## Saccharomyces cerevisiae Enoyl-[acyl-carrier-protein] reductase, mitochondrial (ETR1)

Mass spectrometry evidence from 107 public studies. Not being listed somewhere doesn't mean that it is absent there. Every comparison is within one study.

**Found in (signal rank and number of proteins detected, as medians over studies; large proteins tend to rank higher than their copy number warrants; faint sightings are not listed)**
- meiotic cells  #250 of 2600 (1 study)
- colonies  #400 of 2500 (1 study)
- cultured cells  #660 of 2900 (90 studies, middle half 440 to 870)

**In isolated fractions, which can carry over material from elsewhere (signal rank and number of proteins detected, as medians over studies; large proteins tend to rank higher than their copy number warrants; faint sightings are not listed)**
- cultured cells, mitochondria  #88 of 2600 (7 studies, 59 to 290)
- cultured cells, polysome fraction F4  #170 of 810 (1 study)
- cultured cells, polysome fraction F3  #170 of 840 (1 study)
- cultured cells, heavy polysome fraction F5  #160 of 680 (1 study)
- cultured cells, monosome fraction F1  #210 of 1000 (1 study)
- cultured cells, polysome fraction F2 (disomes)  #200 of 920 (1 study)
- cultured cells, 3,000 g pellet  #460 of 3900 (1 study)
- cultured cells, 1,000 g pellet  #530 of 3900 (1 study)
- cultured cells, vacuoles  #480 of 2000 (2 studies, 390 to 580)
- cultured cells, soluble fraction  #700 of 2700 (2 studies, 650 to 740)
- cultured cells, nucleus  #850 of 3400 (2 studies, 780 to 920)
- cultured cells, crude membranes  #910 of 3500 (1 study)

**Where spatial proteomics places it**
- mitochondrion  yeast cells

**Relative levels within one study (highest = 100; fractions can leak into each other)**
- fractions of cultured cells: crude membranes 100, whole 67, ER membranes, Rtn1 immunoisolation 32, carbonate-washed membranes 14
- fractions of cultured cells: 3,000 g pellet 100, 1,000 g pellet 67, 6,000 g pellet 21, 78,000 g pellet 6, down to cytosol 1

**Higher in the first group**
- wild-type Saccharomyces cerevisiae cells grown in SCD medium; tunicamycin (4 h) vs untreated: 2.1-fold (n=4)
- wild-type Saccharomyces cerevisiae cells grown in SCD medium; tunicamycin (4 h) vs untreated, in rpn4 deletion cells: 1.6-fold (n=4)
- Saccharomyces cerevisiae chemostat cultures at dilution rate 0.2 per hour; nitrogen limitation (C/N 50) vs carbon limitation: 1.4-fold (n=2)
- Saccharomyces cerevisiae cells; 37 °C for 60 min vs 25 °C, wild type: 2-fold (n=3)
- sucrose gradient fractions of formaldehyde-crosslinked cytoplasmic extracts from Saccharomyces cerevisiae BY4741 cells; 0.45 mM H2O2 (15 min) vs untreated, monosome fraction: 2.5-fold (n=4)
- diploid SK1 budding yeast cells; 5 h vs 0 h in sporulation medium: 1.6-fold (n=3)
- clarified lysate of Saccharomyces cerevisiae BY4742 cells from log-phase culture; desiccated and rehydrated soluble fraction vs total lysate: 1.5-fold (n=3)
- whole-cell homogenate of Saccharomyces cerevisiae (strain SSY122) cells grown in SCD medium; 2 ug/ml tunicamycin (3 h) vs untreated: 1.6-fold (n=3)
- Saccharomyces cerevisiae cells; ethanol vs glucose as carbon source, wild type: 3.6-fold (n=4)

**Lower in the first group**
- Saccharomyces cerevisiae anchor-away strain cells; Hsf1 depletion with Msn2/Msn4 deletion vs control strain, at 37 °C for 30 min: 1.9-fold (n=3)
- Saccharomyces cerevisiae cells; 2 h recovery vs YPE growth, wild type: 1.7-fold (n=3)
- Saccharomyces cerevisiae BY4741 yeast cells; spe1 deletion vs wild type, both under 6 h nitrogen starvation: 1.5-fold (n=4)

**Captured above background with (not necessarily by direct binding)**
- anti-HA pull-downs from Saccharomyces cerevisiae cell lysates; HA-PUB1 mutant N pull-down vs background control pull-down: quantified only in PUB1 mutant N (n=5)
- streptavidin pull-downs of biotinylated proteins from isolated mitochondria of Saccharomyces cerevisiae; intermembrane space APEX vs no APEX, wild type: quantified only in WT IMS-APEX (n=4)

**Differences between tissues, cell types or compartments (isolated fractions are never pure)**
- Saccharomyces cerevisiae cells expressing Elo3 bait grown in SCD complete medium; Elo3-isolated ER membranes vs whole cell lysate: 5.5-fold lower (n=3)
- Saccharomyces cerevisiae cells expressing Rtn1 bait grown in SCD complete medium; Rtn1-isolated ER membranes vs whole cell lysate: 5-fold lower (n=3)